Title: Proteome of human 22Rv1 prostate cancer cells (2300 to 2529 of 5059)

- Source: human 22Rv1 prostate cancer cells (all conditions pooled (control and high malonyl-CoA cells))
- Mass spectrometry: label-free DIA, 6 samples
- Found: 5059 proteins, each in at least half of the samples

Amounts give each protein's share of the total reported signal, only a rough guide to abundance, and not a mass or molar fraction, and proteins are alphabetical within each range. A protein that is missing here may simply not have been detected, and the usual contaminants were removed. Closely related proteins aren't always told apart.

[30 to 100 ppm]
- ABCB7 Iron-sulfur clusters transporter ABCB7, mitochondrial
- ABLIM1 Actin-binding LIM protein 1
- ACO1 Cytoplasmic aconitate hydratase
- ACOT8 Acyl-coenzyme A thioesterase 8
- ACTR1B Beta-centractin
- ADGRE5 Adhesion G protein-coupled receptor E5
- AGK Acylglycerol kinase, mitochondrial
- AKAP1 A-kinase anchor protein 1, mitochondrial
- ALCAM CD166 antigen
- ANAPC7 Anaphase-promoting complex subunit 7
- AP2S1 AP-2 complex subunit sigma
- APIP Methylthioribulose-1-phosphate dehydratase
- ARIH1 E3 ubiquitin-protein ligase ARIH1
- ARMC1 Armadillo repeat-containing protein 1
- ATAD3B ATPase family AAA domain-containing protein 3B
- ATG3 Ubiquitin-like-conjugating enzyme ATG3
- ATL2 Atlastin-2
- ATP6AP1 V-type proton ATPase subunit S1
- ATP6V1E1 V-type proton ATPase subunit E 1
- ATPAF1 ATP synthase mitochondrial F1 complex assembly factor 1
- ATXN2 Ataxin-2
- BACH1 Transcription regulator protein BACH1
- BAIAP2 BAR/IMD domain-containing adapter protein 2
- BIRC6 Dual E2 ubiquitin-conjugating enzyme/E3 ubiquitin-protein ligase BIRC6
- BLVRA Biliverdin reductase A
- BRI3BP BRI3-binding protein
- C11orf98 Uncharacterized protein C11orf98
- C9orf78 Splicing factor C9orf78
- CAMK2G/CAMK2B Calcium/calmodulin-dependent protein kinase type II subunit gamma
- CCDC124 Coiled-coil domain-containing protein 124
- CCDC22 Coiled-coil domain-containing protein 22
- CD276 CD276 antigen
- CDC16 Cell division cycle protein 16 homolog
- CDC23 Cell division cycle protein 23 homolog
- CDK9 Cyclin-dependent kinase 9
- CDKN2AIP CDKN2A-interacting protein
- CENPB Major centromere autoantigen B
- CHAF1A Chromatin assembly factor 1 subunit A
- CHD2 Chromodomain-helicase-DNA-binding protein 2
- CLCC1 Chloride channel CLIC-like protein 1
- CLTB Clathrin light chain B
- CNOT3 CCR4-NOT transcription complex subunit 3
- COPS7A COP9 signalosome complex subunit 7a
- COQ5 2-methoxy-6-polyprenyl-1,4-benzoquinol methylase, mitochondrial
- CRELD2 Protein disulfide isomerase CRELD2
- CROCC Rootletin
- CUX1 Homeobox protein cut-like 1
- CWC15 Spliceosome-associated protein CWC15 homolog
- DIP2B Disco-interacting protein 2 homolog B
- DNAAF5 Dynein axonemal assembly factor 5
- DNAJC10 DnaJ homolog subfamily C member 10
- DNAJC11 DnaJ homolog subfamily C member 11
- EHD2 EH domain-containing protein 2
- EIF2B2 Translation initiation factor eIF2B subunit beta
- ELOVL1 Very long chain fatty acid elongase 1
- ELP2 Elongator complex protein 2
- EMC2 ER membrane protein complex subunit 2
- ERC1 ELKS/Rab6-interacting/CAST family member 1
- EZH2 Histone-lysine N-methyltransferase EZH2
- FABP5 Fatty acid-binding protein 5
- FADS1 Acyl-CoA (8-3)-desaturase
- FAM98A Protein FAM98A
- FHL1 Four and a half LIM domains protein 1
- FKBP15 FK506-binding protein 15
- FNBP4 Formin-binding protein 4
- GCHFR GTP cyclohydrolase 1 feedback regulatory protein
- GFUS GDP-L-fucose synthase
- GLB1 Beta-galactosidase
- GNL2 Nucleolar GTP-binding protein 2
- GPATCH4 G patch domain-containing protein 4
- GPATCH8 G patch domain-containing protein 8
- GRN Progranulin
- GSTM1 Glutathione S-transferase Mu 1
- GTF2B Transcription initiation factor IIB
- GTF2E1 General transcription factor IIE subunit 1
- H2AX/H2AC1 Histone H2AX
- HAGH Hydroxyacylglutathione hydrolase, mitochondrial
- HELLS Lymphoid-specific helicase
- HGS Hepatocyte growth factor-regulated tyrosine kinase substrate
- HIP1R Huntingtin-interacting protein 1-related protein
- ICMT Protein-S-isoprenylcysteine O-methyltransferase
- IDI1 Isopentenyl-diphosphate Delta-isomerase 1
- IGBP1 Immunoglobulin-binding protein 1
- IGFBP7 Insulin-like growth factor-binding protein 7
- IMP3 U3 small nucleolar ribonucleoprotein protein IMP3
- IMPDH1 Inosine-5'-monophosphate dehydrogenase 1
- IPO11 Importin-11
- ISY1 Pre-mRNA-splicing factor ISY1 homolog
- ITPRID2 Protein ITPRID2
- IWS1 Protein IWS1 homolog
- KCTD3 BTB/POZ domain-containing protein KCTD3
- KIF20A Kinesin-like protein KIF20A
- KIF4A Chromosome-associated kinesin KIF4A
- KMT2A Histone-lysine N-methyltransferase 2A
- KNOP1 Lysine-rich nucleolar protein 1
- LACTB Serine beta-lactamase-like protein LACTB, mitochondrial
- LRWD1 Leucine-rich repeat and WD repeat-containing protein 1
- LSG1 Large subunit GTPase 1 homolog
- LSM12 Protein LSM12
- LUC7L Putative RNA-binding protein Luc7-like 1
- MAD1L1 Mitotic spindle assembly checkpoint protein MAD1
- MAP1S Microtubule-associated protein 1S
- MAP2K6 Dual specificity mitogen-activated protein kinase kinase 6
- METTL3 N(6)-adenosine-methyltransferase catalytic subunit METTL3
- MFN2 Mitofusin-2
- MGLL Monoglyceride lipase
- MICU2 Calcium uptake protein 2, mitochondrial
- MLH1 DNA mismatch repair protein Mlh1
- MPG DNA-3-methyladenine glycosylase
- MRPL1 Large ribosomal subunit protein uL1m
- MRPL13 Large ribosomal subunit protein uL13m
- MRPL14 Large ribosomal subunit protein uL14m
- MRPL15 Large ribosomal subunit protein uL15m
- MRPL19 Large ribosomal subunit protein bL19m
- MRPL20 Large ribosomal subunit protein bL20m
- MRPL22 Large ribosomal subunit protein uL22m
- MRPL28 Large ribosomal subunit protein bL28m
- MRPL48 Large ribosomal subunit protein mL48
- MRPL53 Large ribosomal subunit protein mL53
- MTA1 Metastasis-associated protein MTA1
- MTHFD2 Bifunctional methylenetetrahydrofolate dehydrogenase/cyclohydrolase, mitochondrial
- N4BP1 NEDD4-binding protein 1
- NAA25 N-alpha-acetyltransferase 25, NatB auxiliary subunit
- NARS2 Asparaginyl-tRNA synthetase
- NCAPD3 Condensin-2 complex subunit D3
- NDUFA11 NADH dehydrogenase [ubiquinone] 1 alpha subcomplex subunit 11
- NDUFA4 Cytochrome c oxidase subunit NDUFA4
- NDUFAF2 NADH dehydrogenase [ubiquinone] 1 alpha subcomplex assembly factor 2
- NDUFS8 NADH dehydrogenase [ubiquinone] iron-sulfur protein 8, mitochondrial
- NDUFV2 NADH dehydrogenase [ubiquinone] flavoprotein 2, mitochondrial
- NIF3L1 NIF3-like protein 1
- NLE1 Notchless protein homolog 1
- NME3 Nucleoside diphosphate kinase 3
- NOB1 RNA-binding protein NOB1
- NOL11 Nucleolar protein 11
- NRDC Nardilysin
- NUP58 Nucleoporin p58/p45
- NVL Nuclear valosin-containing protein-like
- NXF1 Nuclear RNA export factor 1
- OAS3 2'-5'-oligoadenylate synthase 3
- OSBPL3 Oxysterol-binding protein-related protein 3
- OSGEP tRNA N6-adenosine threonylcarbamoyltransferase
- PAF1 RNA polymerase II-associated factor 1 homolog
- PAFAH1B2 Platelet-activating factor acetylhydrolase IB subunit alpha2
- PARVA Alpha-parvin
- PCYT1A Choline-phosphate cytidylyltransferase A
- PEPD Xaa-Pro dipeptidase
- PFDN6 Prefoldin subunit 6
- PIGT GPI-anchor transamidase component PIGT
- PIK3CA Phosphatidylinositol 4,5-bisphosphate 3-kinase catalytic subunit alpha isoform
- PIN1 Peptidyl-prolyl cis-trans isomerase NIMA-interacting 1
- POLR2C DNA-directed RNA polymerase II subunit RPB3
- PPHLN1 Periphilin-1
- PPOX Protoporphyrinogen oxidase
- PPP1R18 Phostensin
- PPP2R5C Serine/threonine-protein phosphatase 2A 56 kDa regulatory subunit gamma isoform
- PPP4C Serine/threonine-protein phosphatase 4 catalytic subunit
- PPP4R2 Serine/threonine-protein phosphatase 4 regulatory subunit 2
- PPP5C Serine/threonine-protein phosphatase 5
- PRC1 Protein regulator of cytokinesis 1
- PREP Prolyl endopeptidase
- PRIM2 DNA primase large subunit
- RAB5A Ras-related protein Rab-5A
- RANBP3 Ran-binding protein 3
- RBBP6 E3 ubiquitin-protein ligase RBBP6
- RBM12B RNA-binding protein 12B
- RBM19 Probable RNA-binding protein 19
- RBM34 RNA-binding protein 34
- RCOR1 REST corepressor 1
- RMDN1 Regulator of microtubule dynamics protein 1
- RNASEH2A Ribonuclease H2 subunit A
- RPRD1A Regulation of nuclear pre-mRNA domain-containing protein 1A
- RRAS2 Ras-related protein R-Ras2
- RREB1 Ras-responsive element-binding protein 1
- SCAF8 SR-related and CTD-associated factor 8
- SCAP Sterol regulatory element-binding protein cleavage-activating protein
- SDF2 Stromal cell-derived factor 2
- SEC23IP SEC23-interacting protein
- SETX Probable helicase senataxin
- SF3B6 Splicing factor 3B subunit 6
- SH3BGRL3 SH3 domain-binding glutamic acid-rich-like protein 3
- SLC12A7 Solute carrier family 12 member 7
- SLC38A2 Sodium-coupled neutral amino acid symporter 2
- SLC4A7 Sodium bicarbonate cotransporter 3
- SMPD4 Sphingomyelin phosphodiesterase 4
- SNX2 Sorting nexin-2
- SNX5 Sorting nexin-5
- SNX9 Sorting nexin-9
- SON Protein SON
- SOWAHC Ankyrin repeat domain-containing protein SOWAHC
- SP1 Transcription factor Sp1
- SPECC1 Cytospin-B
- SPR Sepiapterin reductase
- SUGP2 SURP and G-patch domain-containing protein 2
- SUMF2 Inactive C-alpha-formylglycine-generating enzyme 2
- SVIL Supervillin
- SYNM Synemin
- TAP1 Antigen peptide transporter 1
- TARS2 Threonine--tRNA ligase, mitochondrial
- TEAD1 Transcriptional enhancer factor TEF-1
- TERF2IP Telomeric repeat-binding factor 2-interacting protein 1
- TFIP11 Tuftelin-interacting protein 11
- THOC3 THO complex subunit 3
- THUMPD1 THUMP domain-containing protein 1
- TIMM9 Mitochondrial import inner membrane translocase subunit Tim9
- TJP1 Tight junction protein 1
- TMEM120A Transmembrane protein 120A
- TMEM41B Transmembrane protein 41B
- TRA2A Transformer-2 protein homolog alpha
- TTC1 Tetratricopeptide repeat protein 1
- TUBGCP3 Gamma-tubulin complex component 3
- UFD1 Ubiquitin recognition factor in ER-associated degradation protein 1
- UFL1 E3 UFM1-protein ligase 1
- UHRF2 E3 ubiquitin-protein ligase UHRF2
- UNC45A Protein unc-45 homolog A
- UNG Uracil-DNA glycosylase
- UPF2 Regulator of nonsense transcripts 2
- UTP25 U3 small nucleolar RNA-associated protein 25 homolog
- VAC14 Protein VAC14 homolog
- VTA1 Vacuolar protein sorting-associated protein VTA1 homolog
- VWA8 von Willebrand factor A domain-containing protein 8
- WASHC5 WASH complex subunit 5
- WDR26 WD repeat-containing protein 26
- WFS1 Wolframin
- WLS Protein wntless homolog
- XRN1 5'-3' exoribonuclease 1
- YKT6 Synaptobrevin homolog YKT6
- ZFP91 E3 ubiquitin-protein ligase ZFP91
- ZMYM3 Zinc finger MYM-type protein 3
- ZNF131 Zinc finger protein 131